**Perfusate metabolites after 1 h normothermic perfusion of cold-stored versus non-stored pig kidneys**

Pig kidneys were perfused at body temperature with autologous whole blood, and the perfusate was sampled during the first hour. Before perfusion, one set was stored for 22 hours on ice in the preservation solution IGL-1. Controls were flushed with cold IGL-1 and perfused immediately.

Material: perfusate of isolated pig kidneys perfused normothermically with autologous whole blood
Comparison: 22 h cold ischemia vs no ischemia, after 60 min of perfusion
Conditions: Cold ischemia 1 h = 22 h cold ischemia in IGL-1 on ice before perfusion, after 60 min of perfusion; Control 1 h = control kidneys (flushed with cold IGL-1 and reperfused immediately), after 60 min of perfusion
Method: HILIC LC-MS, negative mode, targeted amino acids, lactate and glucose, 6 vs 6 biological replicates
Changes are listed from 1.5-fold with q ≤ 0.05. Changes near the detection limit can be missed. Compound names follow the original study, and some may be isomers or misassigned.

Of 20 compounds tested, 1 was higher and 1 lower in “Cold ischemia 1 h” than in “Control 1 h”.

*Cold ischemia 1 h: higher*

| Molecule | Factor | Same direction in |
| --- | --- | --- |
| Glutamic acid | 2.1x | 6/6 |

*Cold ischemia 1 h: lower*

| Name | Factor | Same direction in |
| --- | --- | --- |
| Asparagine | 1.6x | 6/6 |

Early in perfusion, glutamate was higher and asparagine lower in perfusate from cold-stored kidneys.